Title: Small-molecule content of mouse alveolar macrophages sorted from bronchoalveolar lavage

Alveolar macrophages were collected by bronchoalveolar lavage from adult mice carrying floxed but intact Tfam alleles and purified by cell sorting as CD45+ F4/80+ CD11c+ cells, with each sample pooling cells from many animals. Polar metabolites and free fatty acids were extracted, chemically derivatized and measured by gas chromatography–mass spectrometry. Alveolar macrophages clear surfactant lipids from the airspaces, which gives them an unusually high lipid-handling load.

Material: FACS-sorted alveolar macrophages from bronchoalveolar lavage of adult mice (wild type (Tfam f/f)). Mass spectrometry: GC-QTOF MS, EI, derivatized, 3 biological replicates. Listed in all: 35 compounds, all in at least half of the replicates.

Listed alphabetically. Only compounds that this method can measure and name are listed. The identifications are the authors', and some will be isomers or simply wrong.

Alanine; Arachidic acid; Arachidonic acid; Aspartic acid; Cholesterol; Citric acid; Cysteine; Decanoic acid; EPA; Fumaric acid; Glucose.
Glutamic acid; Glycerol; Glycerol 3-phosphate; Glycine; Isocitric acid; Isoleucine; Lactic acid; Leucine; Malic acid; MG 16:0; myo-Inositol.
Myo-inositol 6-phosphate; Myristic acid; Oleic acid; Palmitelaidic acid; Palmitic acid; Palmitoleic acid; Proline; Pyruvic acid; Serine; Stearic acid; Succinic acid.
Threonine; Valine.

The panel combines free fatty acids, cholesterol, amino acids, glycolytic products and TCA-cycle intermediates, which is typical of what this derivatization method detects.